Title: SAUSA300_1440 (Uncharacterized protein) in Staphylococcus aureus [A0A0H2XET3]

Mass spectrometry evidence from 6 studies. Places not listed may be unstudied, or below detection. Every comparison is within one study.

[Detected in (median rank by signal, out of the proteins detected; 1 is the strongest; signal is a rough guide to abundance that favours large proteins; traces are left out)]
* cultured cells	no. 850 of 1900 (3 studies, 670 to 1300)

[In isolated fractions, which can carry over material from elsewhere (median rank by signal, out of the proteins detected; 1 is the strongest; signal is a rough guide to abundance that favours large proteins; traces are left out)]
* cultured cells, culture medium	no. 160 of 1400 (1 study)

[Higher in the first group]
* 16 h vs 3 h of growth [cells of Staphylococcus aureus USA300 LAC grown in TSB]: 1.6× (n=4)
* 6 h vs 3 h of growth [secreted proteins from Staphylococcus aureus USA300 LAC cultures grown in TSB]: 2× (n=4)
* cefazolin (16 µg/mL) vs untreated [Staphylococcus aureus USA300 JE2 cultures in BHI broth]: 3.1× (n=3)
* growth in milk vs growth on BHI [Staphylococcus aureus JE2 (MRSA) cultures grown on agar]: 120× (n=5)
* growth in milk vs growth on bovine serum [Staphylococcus aureus JE2 (MRSA) cultures grown on agar]: 570× (n=5)

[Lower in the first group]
* xdrA mutant vs wild type, mid-exponential phase (5 h) [secreted proteins (TCA-precipitated culture supernatant) of Staphylococcus aureus USA300 LAC grown in TSB for 5 h]: 2.4× (n=3)
* 500 µM 2,2-dipyridyl (6 h) vs untreated [Staphylococcus aureus USA300 LAC wild-type cells grown in TSB]: 1.8× (n=3)
* 16 h vs 3 h of growth [secreted proteins from Staphylococcus aureus USA300 LAC cultures grown in TSB]: 2× (n=4)
* growth on bovine serum vs growth on BHI [Staphylococcus aureus JE2 (MRSA) cultures grown on agar]: 4.1× (n=5)